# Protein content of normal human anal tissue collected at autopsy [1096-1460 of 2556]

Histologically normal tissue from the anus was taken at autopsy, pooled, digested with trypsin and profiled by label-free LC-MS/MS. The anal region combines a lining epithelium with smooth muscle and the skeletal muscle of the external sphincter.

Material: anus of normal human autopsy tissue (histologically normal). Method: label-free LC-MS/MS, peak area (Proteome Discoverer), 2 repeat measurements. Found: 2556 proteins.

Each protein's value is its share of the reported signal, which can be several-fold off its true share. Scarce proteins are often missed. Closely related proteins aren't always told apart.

ENTPD1 (Ectonucleoside triphosphate diphosphohydrolase 1) [P49961]: 47 ppm; SLPI (Antileukoproteinase) [P03973]: 47 ppm; DIABLO (Diablo IAP-binding mitochondrial protein) [Q9NR28]: 47 ppm; GGH (Gamma-glutamyl hydrolase) [Q92820]: 47 ppm, found in 1 of 2; CFHR5 (Complement factor H-related protein 5) [Q9BXR6]: 47 ppm; GPD1L (Glycerol-3-phosphate dehydrogenase 1-like protein) [Q8N335]: 47 ppm; EIF5 (Eukaryotic translation initiation factor 5) [P55010]: 47 ppm; ATP2B1 (Plasma membrane calcium-transporting ATPase 1) [P20020]: 46 ppm; RPS23 (Small ribosomal subunit protein uS12) [P62266]: 46 ppm; PMM2 (Phosphomannomutase 2) [O15305]: 46 ppm; COPZ1 (Coatomer subunit zeta-1) [P61923]: 46 ppm; MPST (3-mercaptopyruvate sulfurtransferase) [P25325]: 46 ppm; AK3 (GTP:AMP phosphotransferase AK3, mitochondrial) [Q9UIJ7]: 46 ppm; CACYBP (Calcyclin-binding protein) [Q9HB71]: 46 ppm; NDUFS2 (NADH dehydrogenase [ubiquinone] iron-sulfur protein 2, mitochondrial) [O75306]: 46 ppm, found in 1 of 2; C7 (Complement component C7) [P10643]: 46 ppm; CEP164 (Centrosomal protein of 164 kDa) [Q9UPV0]: 46 ppm, found in 1 of 2; SLC25A24 (Mitochondrial adenyl nucleotide antiporter SLC25A24) [Q6NUK1]: 46 ppm; CTSG (Cathepsin G) [P08311]: 46 ppm; DMKN (Dermokine) [Q6E0U4]: 46 ppm; CAMK2B (Calcium/calmodulin-dependent protein kinase type II subunit beta) [Q13554]: 46 ppm; CAMK2D (Calcium/calmodulin-dependent protein kinase type II subunit delta) [Q13557]: 46 ppm; CCAR2 (Cell cycle and apoptosis regulator protein 2) [Q8N163]: 45 ppm; SH3GL1 (Endophilin-A2) [Q99961]: 45 ppm; APMAP (Adipocyte plasma membrane-associated protein) [Q9HDC9]: 45 ppm.
DAZAP1 (DAZ-associated protein 1) [Q96EP5]: 45 ppm; ILF3 (Interleukin enhancer-binding factor 3) [Q12906]: 45 ppm; GNAQ (Guanine nucleotide-binding protein G(q) subunit alpha) [P50148]: 45 ppm; PPP2R5A (Serine/threonine-protein phosphatase 2A 56 kDa regulatory subunit alpha isoform) [Q15172]: 45 ppm; KRT16 (Keratin, type I cytoskeletal 16) [P08779]: 45 ppm; RPE (Ribulose-phosphate 3-epimerase) [Q96AT9]: 45 ppm; HDGF (Hepatoma-derived growth factor) [P51858]: 45 ppm; UBE2L3 (Ubiquitin-conjugating enzyme E2 L3) [P68036]: 45 ppm; MAP1A (Microtubule-associated protein 1A) [P78559]: 45 ppm; UBE2V2 (Ubiquitin-conjugating enzyme E2 variant 2) [Q15819]: 44 ppm; ELOB (Elongin-B) [Q15370]: 44 ppm; PSMD14 (26S proteasome non-ATPase regulatory subunit 14) [O00487]: 44 ppm; SUCLG2 (Succinate--CoA ligase [GDP-forming] subunit beta, mitochondrial) [Q96I99]: 44 ppm; PSMC6 (26S proteasome regulatory subunit 10B) [P62333]: 44 ppm; HLA-C (HLA class I histocompatibility antigen, C alpha chain) [P10321]: 44 ppm; MANF (Mesencephalic astrocyte-derived neurotrophic factor) [P55145]: 44 ppm; LMOD1 (Leiomodin-1) [P29536]: 44 ppm; UBE2V1 (Ubiquitin-conjugating enzyme E2 variant 1) [Q13404]: 44 ppm; IGHV1-2 (Immunoglobulin heavy variable 1-2) [P23083]: 44 ppm; IGHV1-18 (Immunoglobulin heavy variable 1-18) [A0A0C4DH31]: 44 ppm; S100A14 (Protein S100-A14) [Q9HCY8]: 44 ppm; ATP4A (Potassium-transporting ATPase alpha chain 1) [P20648]: 44 ppm; MECP2 (Methyl-CpG-binding protein 2) [P51608]: 44 ppm; DEK (Protein DEK) [P35659]: 44 ppm; SEC24D (Protein transport protein Sec24D) [O94855]: 44 ppm.
FOLR2 (Folate receptor beta) [P14207]: 44 ppm; IMMT (MICOS complex subunit MIC60) [Q16891]: 44 ppm; GYS2 (Glycogen [starch] synthase, liver) [P54840]: 44 ppm; PSMD3 (26S proteasome non-ATPase regulatory subunit 3) [O43242]: 43 ppm; CORO1A (Coronin-1A) [P31146]: 43 ppm; ESYT1 (Extended synaptotagmin-1) [Q9BSJ8]: 43 ppm; PRKAR2B (cAMP-dependent protein kinase type II-beta regulatory subunit) [P31323]: 43 ppm; MTDH (Protein LYRIC) [Q86UE4]: 43 ppm, found in 1 of 2; RPL17 (Large ribosomal subunit protein uL22) [P18621]: 43 ppm; TMOD1 (Tropomodulin-1) [P28289]: 43 ppm; RPA3 (Replication protein A 14 kDa subunit) [P35244]: 43 ppm, found in 1 of 2; KCTD16 (BTB/POZ domain-containing protein KCTD16) [Q68DU8]: 43 ppm, found in 1 of 2; C1QTNF7 (Complement C1q tumor necrosis factor-related protein 7) [Q9BXJ2]: 43 ppm; VAPB (Vesicle-associated membrane protein-associated protein B/C) [O95292]: 43 ppm; RAB5A (Ras-related protein Rab-5A) [P20339]: 43 ppm; MGST3 (Glutathione S-transferase 3, mitochondrial) [O14880]: 43 ppm; AIMP2 (Aminoacyl tRNA synthase complex-interacting multifunctional protein 2) [Q13155]: 43 ppm; LMNB2 (Lamin-B2) [Q03252]: 42 ppm; SCRN1 (Secernin-1) [Q12765]: 42 ppm; COPS3 (COP9 signalosome complex subunit 3) [Q9UNS2]: 42 ppm, found in 1 of 2; PARP1 (Poly [ADP-ribose] polymerase 1) [P09874]: 42 ppm; ATP2B2 (Plasma membrane calcium-transporting ATPase 2) [Q01814]: 42 ppm; C6 (Complement component C6) [P13671]: 42 ppm; SNX3 (Sorting nexin-3) [O60493]: 42 ppm; KRT17 (Keratin, type I cytoskeletal 17) [Q04695]: 42 ppm.
TXNL1 (Thioredoxin-like protein 1) [O43396]: 42 ppm; AHSA1 (Activator of 90 kDa heat shock protein ATPase homolog 1) [O95433]: 42 ppm, found in 1 of 2; PSMD8 (26S proteasome non-ATPase regulatory subunit 8) [P48556]: 42 ppm; PA2G4 (Proliferation-associated protein 2G4) [Q9UQ80]: 42 ppm; TXNRD1 (Thioredoxin reductase 1, cytoplasmic) [Q16881]: 42 ppm; SURF4 (Surfeit locus protein 4) [O15260]: 42 ppm, found in 1 of 2; NNT (NAD(P) transhydrogenase, mitochondrial) [Q13423]: 42 ppm; HLA-A (HLA class I histocompatibility antigen, A alpha chain) [P04439]: 42 ppm; PROCR (Endothelial protein C receptor) [Q9UNN8]: 42 ppm; AFG2A (ATPase family gene 2 protein homolog A) [Q8NB90]: 41 ppm, found in 1 of 2; C4BPA (C4b-binding protein alpha chain) [P04003]: 41 ppm; EIF3C (Eukaryotic translation initiation factor 3 subunit C) [Q99613]: 41 ppm; SPR (Sepiapterin reductase) [P35270]: 41 ppm; NHERF1 (Na(+)/H(+) exchange regulatory cofactor NHE-RF1) [O14745]: 41 ppm; ANK2 (Ankyrin-2) [Q01484]: 41 ppm; PITPNB (Phosphatidylinositol transfer protein beta isoform) [P48739]: 41 ppm; ME2 (NAD-dependent malic enzyme, mitochondrial) [P23368]: 41 ppm; ALDH3A2 (Aldehyde dehydrogenase family 3 member A2) [P51648]: 41 ppm, found in 1 of 2; KRT13 (Keratin, type I cytoskeletal 13) [P13646]: 41 ppm; COL1A1 (Collagen alpha-1(I) chain) [P02452]: 41 ppm; KRT10 (Keratin, type I cytoskeletal 10) [P13645]: 41 ppm; RPL3 (Large ribosomal subunit protein uL3) [P39023]: 41 ppm; NAPRT (Nicotinate phosphoribosyltransferase) [Q6XQN6]: 41 ppm; RPGRIP1 (X-linked retinitis pigmentosa GTPase regulator-interacting protein 1) [Q96KN7]: 41 ppm, found in 1 of 2; ITPA (Inosine triphosphate pyrophosphatase) [Q9BY32]: 41 ppm.
COL4A2 (Collagen alpha-2(IV) chain) [P08572]: 41 ppm; MACROD1 (ADP-ribose glycohydrolase MACROD1) [Q9BQ69]: 40 ppm; GATD3B (Glutamine amidotransferase-like class 1 domain-containing protein 3B, mitochondrial) [A0A0B4J2D5]: 40 ppm; HSPB7 (Heat shock protein beta-7) [Q9UBY9]: 40 ppm; VARS1 (Valine--tRNA ligase) [P26640]: 40 ppm; AP2A1 (AP-2 complex subunit alpha-1) [O95782]: 40 ppm; PTMA (Prothymosin alpha) [P06454]: 40 ppm; RTRAF (RNA transcription, translation and transport factor protein) [Q9Y224]: 40 ppm; LTBP1 (Latent-transforming growth factor beta-binding protein 1) [Q14766]: 40 ppm; REXO2 (Oligoribonuclease, mitochondrial) [Q9Y3B8]: 40 ppm; MYOT (Myotilin) [Q9UBF9]: 40 ppm; FYN (Tyrosine-protein kinase Fyn) [P06241]: 40 ppm, found in 1 of 2; YES1 (Tyrosine-protein kinase Yes) [P07947]: 40 ppm, found in 1 of 2; LCK (Tyrosine-protein kinase Lck) [P06239]: 40 ppm, found in 1 of 2; SRC (Proto-oncogene tyrosine-protein kinase Src) [P12931]: 40 ppm, found in 1 of 2; HSD17B11 (Estradiol 17-beta-dehydrogenase 11) [Q8NBQ5]: 40 ppm; DDX3X (ATP-dependent RNA helicase DDX3X) [O00571]: 40 ppm; SGCD (Delta-sarcoglycan) [Q92629]: 40 ppm, found in 1 of 2; THBS4 (Thrombospondin-4) [P35443]: 40 ppm; ACLY (ATP-citrate synthase) [P53396]: 40 ppm; YBX3 (Y-box-binding protein 3) [P16989]: 40 ppm; PABPC1L2A (Polyadenylate-binding protein 1-like 2) [Q5JQF8]: 40 ppm, found in 1 of 2; AHNAK2 (Protein AHNAK2) [Q8IVF2]: 39 ppm; PPCS (Phosphopantothenate--cysteine ligase) [Q9HAB8]: 39 ppm; IGHV3-30 (Immunoglobulin heavy variable 3-30) [P01768]: 39 ppm.
GRB2 (Growth factor receptor-bound protein 2) [P62993]: 39 ppm; PDCD5 (Programmed cell death protein 5) [O14737]: 39 ppm; LGALS3BP (Galectin-3-binding protein) [Q08380]: 39 ppm; TWF2 (Twinfilin-2) [Q6IBS0]: 39 ppm; CBX3 (Chromobox protein homolog 3) [Q13185]: 39 ppm; GLB1 (Beta-galactosidase) [P16278]: 39 ppm; RTN2 (Reticulon-2) [O75298]: 39 ppm; FKBP3 (Peptidyl-prolyl cis-trans isomerase FKBP3) [Q00688]: 39 ppm; SORBS1 (Sorbin and SH3 domain-containing protein 1) [Q9BX66]: 39 ppm; HMGCS1 (Hydroxymethylglutaryl-CoA synthase, cytoplasmic) [Q01581]: 39 ppm; UBQLN4 (Ubiquilin-4) [Q9NRR5]: 39 ppm, found in 1 of 2; ABRACL (Costars family protein ABRACL) [Q9P1F3]: 39 ppm; ADSL (Adenylosuccinate lyase) [P30566]: 39 ppm; PPP3CA (Protein phosphatase 3 catalytic subunit alpha) [Q08209]: 39 ppm; PPP3CB (Serine/threonine-protein phosphatase 2B catalytic subunit beta isoform) [P16298]: 39 ppm; TMEM33 (Transmembrane protein 33) [P57088]: 38 ppm; MARCKS (Myristoylated alanine-rich C-kinase substrate) [P29966]: 38 ppm; TBCB (Tubulin-folding cofactor B) [Q99426]: 38 ppm; PFKL (ATP-dependent 6-phosphofructokinase, liver type) [P17858]: 38 ppm; ARPC1B (Actin-related protein 2/3 complex subunit 1B) [O15143]: 38 ppm; CD163 (Scavenger receptor cysteine-rich type 1 protein M130) [Q86VB7]: 38 ppm; LSM8 (U6 snRNA-associated Sm-like protein LSm8) [O95777]: 38 ppm, found in 1 of 2; NAE1 (NEDD8-activating enzyme E1 regulatory subunit) [Q13564]: 38 ppm; IGHV1-3 (Immunoglobulin heavy variable 1-3) [A0A0C4DH29]: 38 ppm; MCAM (Cell surface glycoprotein MUC18) [P43121]: 38 ppm.
NIBAN1 (Protein Niban 1) [Q9BZQ8]: 38 ppm; DDX5 (Probable ATP-dependent RNA helicase DDX5) [P17844]: 38 ppm; PPP1R12B (Protein phosphatase 1 regulatory subunit 12B) [O60237]: 38 ppm; NAP1L4 (Nucleosome assembly protein 1-like 4) [Q99733]: 38 ppm; UBA2 (SUMO-activating enzyme subunit 2) [Q9UBT2]: 38 ppm; DLAT (Dihydrolipoyllysine-residue acetyltransferase component of pyruvate dehydrogenase complex, mitochondrial) [P10515]: 38 ppm; RNF17 (RING finger protein 17) [Q9BXT8]: 38 ppm, found in 1 of 2; PDGFRB (Platelet-derived growth factor receptor beta) [P09619]: 38 ppm; F12 (Coagulation factor XII) [P00748]: 38 ppm; AP2A2 (AP-2 complex subunit alpha-2) [O94973]: 37 ppm; EIF4G3 (Eukaryotic translation initiation factor 4 gamma 3) [O43432]: 37 ppm; SUB1 (Activated RNA polymerase II transcriptional coactivator p15) [P53999]: 37 ppm; EIF3B (Eukaryotic translation initiation factor 3 subunit B) [P55884]: 37 ppm; PSMA3 (Proteasome subunit alpha type-3) [P25788]: 37 ppm; RPS27L (Ribosomal protein eS27-like) [Q71UM5]: 37 ppm, found in 1 of 2; RALY (RNA-binding protein Raly) [Q9UKM9]: 37 ppm; UQCRFS1 (Cytochrome b-c1 complex subunit Rieske, mitochondrial) [P47985]: 37 ppm; LAMB2 (Laminin subunit beta-2) [P55268]: 37 ppm; PACSIN2 (Protein kinase C and casein kinase substrate in neurons protein 2) [Q9UNF0]: 36 ppm; ERLIN1 (Erlin-1) [O75477]: 36 ppm; ERLIN2 (Erlin-2) [O94905]: 36 ppm; STX12 (Syntaxin-12) [Q86Y82]: 36 ppm; DARS1 (Aspartate--tRNA ligase, cytoplasmic) [P14868]: 36 ppm; OGDH (2-oxoglutarate dehydrogenase complex component E1) [Q02218]: 36 ppm; HEXB (Beta-hexosaminidase subunit beta) [P07686]: 36 ppm.
SAMHD1 (Deoxynucleoside triphosphate triphosphohydrolase SAMHD1) [Q9Y3Z3]: 36 ppm; FIS1 (Mitochondrial fission 1 protein) [Q9Y3D6]: 36 ppm; SLC25A12 (Electrogenic aspartate/glutamate antiporter SLC25A12, mitochondrial) [O75746]: 36 ppm; SOD2 (Superoxide dismutase [Mn], mitochondrial) [P04179]: 36 ppm; PGRMC1 (Membrane-associated progesterone receptor component 1) [O00264]: 36 ppm; ARMT1 (Damage-control phosphatase ARMT1) [Q9H993]: 36 ppm; AAMDC (Mth938 domain-containing protein) [Q9H7C9]: 36 ppm; NCCRP1 (F-box only protein 50) [Q6ZVX7]: 35 ppm; GYS1 (Glycogen [starch] synthase, muscle) [P13807]: 35 ppm; KRT14 (Keratin, type I cytoskeletal 14) [P02533]: 35 ppm; EEA1 (Early endosome antigen 1) [Q15075]: 35 ppm; CTNNA2 (Catenin alpha-2) [P26232]: 35 ppm; ARF6 (ADP-ribosylation factor 6) [P62330]: 35 ppm; NUCB2 (Nucleobindin-2) [P80303]: 35 ppm; RBBP4 (Histone-binding protein RBBP4) [Q09028]: 35 ppm; GRN (Progranulin) [P28799]: 35 ppm; RPS27 (Small ribosomal subunit protein eS27) [P42677]: 35 ppm; EPHX2 (Bifunctional epoxide hydrolase 2) [P34913]: 35 ppm; SUCLA2 (Succinate--CoA ligase [ADP-forming] subunit beta, mitochondrial) [Q9P2R7]: 35 ppm; HAGH (Hydroxyacylglutathione hydrolase, mitochondrial) [Q16775]: 35 ppm; TST (Thiosulfate sulfurtransferase) [Q16762]: 35 ppm; RABEP1 (Rab GTPase-binding effector protein 1) [Q15276]: 35 ppm, found in 1 of 2; SLMAP (Sarcolemmal membrane-associated protein) [Q14BN4]: 35 ppm; NAXD (ATP-dependent (S)-NAD(P)H-hydrate dehydratase) [Q8IW45]: 35 ppm; MTHFD1 (C-1-tetrahydrofolate synthase, cytoplasmic) [P11586]: 35 ppm.
NDUFS8 (NADH dehydrogenase [ubiquinone] iron-sulfur protein 8, mitochondrial) [O00217]: 34 ppm, found in 1 of 2; PSMD1 (26S proteasome non-ATPase regulatory subunit 1) [Q99460]: 34 ppm; SPTB (Spectrin beta chain, erythrocytic) [P11277]: 34 ppm; MRC1 (Macrophage mannose receptor 1) [P22897]: 34 ppm; CTNNA1 (Catenin alpha-1) [P35221]: 34 ppm; STRAP (Serine-threonine kinase receptor-associated protein) [Q9Y3F4]: 34 ppm; ISLR (Immunoglobulin superfamily containing leucine-rich repeat protein) [O14498]: 34 ppm; DCTN1 (Dynactin subunit 1) [Q14203]: 34 ppm; KANK2 (KN motif and ankyrin repeat domain-containing protein 2) [Q63ZY3]: 34 ppm; UGGT1 (UDP-glucose:glycoprotein glucosyltransferase 1) [Q9NYU2]: 34 ppm; CZIB (CXXC motif containing zinc binding protein) [Q9NWV4]: 34 ppm; RNF213 (E3 ubiquitin-protein ligase RNF213) [Q63HN8]: 33 ppm, found in 1 of 2; DDX1 (ATP-dependent RNA helicase DDX1) [Q92499]: 33 ppm; PSME2 (Proteasome activator complex subunit 2) [Q9UL46]: 33 ppm; MMUT (Methylmalonyl-CoA mutase, mitochondrial) [P22033]: 33 ppm; RAB21 (Ras-related protein Rab-21) [Q9UL25]: 33 ppm; NDUFS3 (NADH dehydrogenase [ubiquinone] iron-sulfur protein 3, mitochondrial) [O75489]: 33 ppm; SLC3A2 (Amino acid transporter heavy chain SLC3A2) [P08195]: 33 ppm; BAG3 (BAG family molecular chaperone regulator 3) [O95817]: 33 ppm; EPRS1 (Bifunctional glutamate/proline--tRNA ligase) [P07814]: 33 ppm; PFKP (ATP-dependent 6-phosphofructokinase, platelet type) [Q01813]: 33 ppm; ENDOD1 (Endonuclease domain-containing 1 protein) [O94919]: 33 ppm; HSDL2 (Hydroxysteroid dehydrogenase-like protein 2) [Q6YN16]: 33 ppm; GAA (Lysosomal alpha-glucosidase) [P10253]: 33 ppm; MATR3 (Matrin-3) [P43243]: 33 ppm.
TGM2 (Protein-glutamine gamma-glutamyltransferase 2) [P21980]: 33 ppm; SUMO2 (Small ubiquitin-related modifier 2) [P61956]: 33 ppm, found in 1 of 2; NES (Nestin) [P48681]: 33 ppm; RPS11 (Small ribosomal subunit protein uS17) [P62280]: 33 ppm; MCM2 (DNA replication licensing factor MCM2) [P49736]: 33 ppm; AP2M1 (AP-2 complex subunit mu) [Q96CW1]: 33 ppm; XPNPEP1 (Xaa-Pro aminopeptidase 1) [Q9NQW7]: 32 ppm; GNG12 (Guanine nucleotide-binding protein G(I)/G(S)/G(O) subunit gamma-12) [Q9UBI6]: 32 ppm, found in 1 of 2; MRC2 (C-type mannose receptor 2) [Q9UBG0]: 32 ppm; ARIH1 (E3 ubiquitin-protein ligase ARIH1) [Q9Y4X5]: 32 ppm; ITGAV (Integrin alpha-V) [P06756]: 32 ppm; GLIPR2 (Golgi-associated plant pathogenesis-related protein 1) [Q9H4G4]: 32 ppm; GET3 (ATPase GET3) [O43681]: 32 ppm; CENPE (Centromere-associated protein E) [Q02224]: 32 ppm, found in 1 of 2; ZYX (Zyxin) [Q15942]: 32 ppm; VASN (Vasorin) [Q6EMK4]: 32 ppm; COPS6 (COP9 signalosome complex subunit 6) [Q7L5N1]: 32 ppm; ANPEP (Aminopeptidase N) [P15144]: 32 ppm; TARS1 (Threonine--tRNA ligase 1, cytoplasmic) [P26639]: 32 ppm; TARDBP (TAR DNA-binding protein 43) [Q13148]: 31 ppm; SUGT1 (Protein SGT1 homolog) [Q9Y2Z0]: 31 ppm; RNASET2 (Ribonuclease T2) [O00584]: 31 ppm; FERMT3 (Fermitin family homolog 3) [Q86UX7]: 31 ppm; SLC25A13 (Electrogenic aspartate/glutamate antiporter SLC25A13, mitochondrial) [Q9UJS0]: 31 ppm; PBDC1 (Protein PBDC1) [Q9BVG4]: 31 ppm, found in 1 of 2.
PLIN4 (Perilipin-4) [Q96Q06]: 31 ppm; C1R (Complement C1r subcomponent) [P00736]: 31 ppm; MAOA (Amine oxidase [flavin-containing] A) [P21397]: 31 ppm; ARL3 (ADP-ribosylation factor-like protein 3) [P36405]: 31 ppm; C1QA (Complement C1q subcomponent subunit A) [P02745]: 31 ppm; SH3BGRL3 (SH3 domain-binding glutamic acid-rich-like protein 3) [Q9H299]: 31 ppm; HMGB2 (High mobility group protein B2) [P26583]: 31 ppm, found in 1 of 2; CPNE3 (Copine-3) [O75131]: 31 ppm; ILK (Scaffold protein ILK) [Q13418]: 31 ppm, found in 1 of 2; YBX2 (Y-box-binding protein 2) [Q9Y2T7]: 31 ppm; CARD18 (Caspase recruitment domain-containing protein 18) [P57730]: 31 ppm; CPNE1 (Copine-1) [Q99829]: 31 ppm; EIF3F (Eukaryotic translation initiation factor 3 subunit F) [O00303]: 30 ppm; S100A13 (Protein S100-A13) [Q99584]: 30 ppm; HPCAL1 (Hippocalcin-like protein 1) [P37235]: 30 ppm; LGALSL (Galectin-related protein) [Q3ZCW2]: 30 ppm; LMNB1 (Lamin-B1) [P20700]: 30 ppm; CRYL1 (Lambda-crystallin homolog) [Q9Y2S2]: 30 ppm; PPP3CC (Serine/threonine-protein phosphatase 2B catalytic subunit gamma isoform) [P48454]: 30 ppm; YBX1 (Y-box-binding protein 1) [P67809]: 30 ppm; OGDHL (2-oxoglutarate dehydrogenase-like, mitochondrial) [Q9ULD0]: 30 ppm; GSDME (Gasdermin-E) [O60443]: 30 ppm; GNS (N-acetylglucosamine-6-sulfatase) [P15586]: 30 ppm, found in 1 of 2; DGLUCY (D-glutamate cyclase, mitochondrial) [Q7Z3D6]: 30 ppm; SEC13 (Protein SEC13 homolog) [P55735]: 30 ppm.
NDUFA4 (Cytochrome c oxidase subunit NDUFA4) [O00483]: 30 ppm; HNMT (Histamine N-methyltransferase) [P50135]: 30 ppm; HABP2 (Factor VII-activating protease) [Q14520]: 30 ppm; DYNC1LI2 (Cytoplasmic dynein 1 light intermediate chain 2) [O43237]: 30 ppm; STAT3 (Signal transducer and activator of transcription 3) [P40763]: 30 ppm; MPI (Mannose-6-phosphate isomerase) [P34949]: 30 ppm; DYNLT3 (Dynein light chain Tctex-type 3) [P51808]: 30 ppm; NASP (Nuclear autoantigenic sperm protein) [P49321]: 30 ppm; CNN2 (Calponin-2) [Q99439]: 30 ppm, found in 1 of 2; TMEM43 (Transmembrane protein 43) [Q9BTV4]: 30 ppm; SRSF3 (Serine/arginine-rich splicing factor 3) [P84103]: 29 ppm; CILP (Cartilage intermediate layer protein 1) [O75339]: 29 ppm; EFHD2 (EF-hand domain-containing protein D2) [Q96C19]: 29 ppm; MT1H (Metallothionein-1H) [P80294]: 29 ppm, found in 1 of 2; NAGA (Alpha-N-acetylgalactosaminidase) [P17050]: 29 ppm; SRSF7 (Serine/arginine-rich splicing factor 7) [Q16629]: 29 ppm; EIF3A (Eukaryotic translation initiation factor 3 subunit A) [Q14152]: 29 ppm; S100A1 (Protein S100-A1) [P23297]: 29 ppm, found in 1 of 2; GBP6 (Guanylate-binding protein 6) [Q6ZN66]: 29 ppm; TXN2 (Thioredoxin, mitochondrial) [Q99757]: 29 ppm, found in 1 of 2; SRSF2 (Serine/arginine-rich splicing factor 2) [Q01130]: 29 ppm, found in 1 of 2; PSMB6 (Proteasome subunit beta type-6) [P28072]: 29 ppm; CST6 (Cystatin-M) [Q15828]: 29 ppm, found in 1 of 2; SERBP1 (SERPINE1 mRNA-binding protein 1) [Q8NC51]: 29 ppm; C1QBP (Complement component 1 Q subcomponent-binding protein, mitochondrial) [Q07021]: 28 ppm.
BCAP31 (B-cell receptor-associated protein 31) [P51572]: 28 ppm; PRSS3 (Trypsin-3) [P35030]: 28 ppm; SERPINC1 (Antithrombin-III) [P01008]: 28 ppm; IDH3G (Isocitrate dehydrogenase [NAD] subunit gamma, mitochondrial) [P51553]: 28 ppm, found in 1 of 2; HSPA4L (Heat shock 70 kDa protein 4L) [O95757]: 28 ppm; FARSB (Phenylalanine--tRNA ligase beta subunit) [Q9NSD9]: 28 ppm; CALU (Calumenin) [O43852]: 28 ppm, found in 1 of 2; FKBP4 (Peptidyl-prolyl cis-trans isomerase FKBP4) [Q02790]: 28 ppm; EIF4G1 (Eukaryotic translation initiation factor 4 gamma 1) [Q04637]: 28 ppm; PDCD6 (Programmed cell death protein 6) [O75340]: 28 ppm; MAT2A (S-adenosylmethionine synthase isoform type-2) [P31153]: 28 ppm; RBBP7 (Histone-binding protein RBBP7) [Q16576]: 28 ppm; HDAC2 (Histone deacetylase 2) [Q92769]: 28 ppm, found in 1 of 2; RBM25 (RNA-binding protein 25) [P49756]: 28 ppm, found in 1 of 2; PSMC5 (26S proteasome regulatory subunit 8) [P62195]: 28 ppm; SEC22B (Vesicle-trafficking protein SEC22b) [O75396]: 28 ppm; SCFD1 (Sec1 family domain-containing protein 1) [Q8WVM8]: 28 ppm; HYOU1 (Hypoxia up-regulated protein 1) [Q9Y4L1]: 28 ppm; SEPTIN10 (Septin-10) [Q9P0V9]: 28 ppm; REEP5 (Receptor expression-enhancing protein 5) [Q00765]: 28 ppm; UQCR10 (Cytochrome b-c1 complex subunit 9) [Q9UDW1]: 27 ppm; DHX15 (ATP-dependent RNA helicase DHX15) [O43143]: 27 ppm; CTNNB1 (Catenin beta-1) [P35222]: 27 ppm; PLOD3 (Multifunctional procollagen lysine hydroxylase and glycosyltransferase LH3) [O60568]: 27 ppm, found in 1 of 2; STOM (Stomatin) [P27105]: 27 ppm.
JUP (Junction plakoglobin) [P14923]: 27 ppm; DMD (Dystrophin) [P11532]: 27 ppm; EIF1B (Eukaryotic translation initiation factor 1b) [O60739]: 27 ppm; EIF1 (Eukaryotic translation initiation factor 1) [P41567]: 27 ppm; LIMS2 (LIM and senescent cell antigen-like-containing domain protein 2) [Q7Z4I7]: 27 ppm; HSD17B4 (Peroxisomal multifunctional enzyme type 2) [P51659]: 27 ppm; ACADM (Medium-chain specific acyl-CoA dehydrogenase, mitochondrial) [P11310]: 27 ppm; ADISSP (Adipose-secreted signaling protein) [Q9GZN8]: 27 ppm, found in 1 of 2; KRAS (GTPase KRas) [P01116]: 27 ppm; NRAS (GTPase NRas) [P01111]: 27 ppm; COL12A1 (Collagen alpha-1(XII) chain) [Q99715]: 27 ppm; COPG2 (Coatomer subunit gamma-2) [Q9UBF2]: 27 ppm, found in 1 of 2; SSB (Lupus La protein) [P05455]: 27 ppm; DYNC1I2 (Cytoplasmic dynein 1 intermediate chain 2) [Q13409]: 27 ppm; EIF3G (Eukaryotic translation initiation factor 3 subunit G) [O75821]: 27 ppm, found in 1 of 2; GART (Trifunctional purine biosynthetic protein adenosine-3) [P22102]: 27 ppm; TOMM70 (Mitochondrial import receptor subunit TOM70) [O94826]: 27 ppm; LANCL1 (Glutathione S-transferase LANCL1) [O43813]: 27 ppm; MYOZ1 (Myozenin-1) [Q9NP98]: 27 ppm, found in 1 of 2; SRSF4 (Serine/arginine-rich splicing factor 4) [Q08170]: 27 ppm, found in 1 of 2; SRSF6 (Serine/arginine-rich splicing factor 6) [Q13247]: 27 ppm, found in 1 of 2; PLPBP (Pyridoxal phosphate homeostasis protein) [O94903]: 27 ppm, found in 1 of 2; CYB5R1 (NADH-cytochrome b5 reductase 1) [Q9UHQ9]: 27 ppm; NCALD (Neurocalcin-delta) [P61601]: 27 ppm, found in 1 of 2; HPCA (Neuron-specific calcium-binding protein hippocalcin) [P84074]: 27 ppm, found in 1 of 2.
CPPED1 (Serine/threonine-protein phosphatase CPPED1) [Q9BRF8]: 26 ppm; PTGES2 (Prostaglandin E synthase 2) [Q9H7Z7]: 26 ppm; HADH (Hydroxyacyl-coenzyme A dehydrogenase, mitochondrial) [Q16836]: 26 ppm, found in 1 of 2; PDXK (Pyridoxal kinase) [O00764]: 26 ppm; ERP44 (Endoplasmic reticulum resident protein 44) [Q9BS26]: 26 ppm; RARS1 (Arginine--tRNA ligase, cytoplasmic) [P54136]: 26 ppm; BPGM (Bisphosphoglycerate mutase) [P07738]: 26 ppm, found in 1 of 2; ANK3 (Ankyrin-3) [Q12955]: 26 ppm; SGCB (Beta-sarcoglycan) [Q16585]: 26 ppm; SNRPD2 (Small nuclear ribonucleoprotein Sm D2) [P62316]: 26 ppm, found in 1 of 2; ACP1 (Low molecular weight phosphotyrosine protein phosphatase) [P24666]: 26 ppm; BCAT2 (Branched-chain-amino-acid aminotransferase, mitochondrial) [O15382]: 26 ppm; KRT73 (Keratin, type II cytoskeletal 73) [Q86Y46]: 26 ppm; CRKL (Crk-like protein) [P46109]: 26 ppm; RAB5B (Ras-related protein Rab-5B) [P61020]: 26 ppm.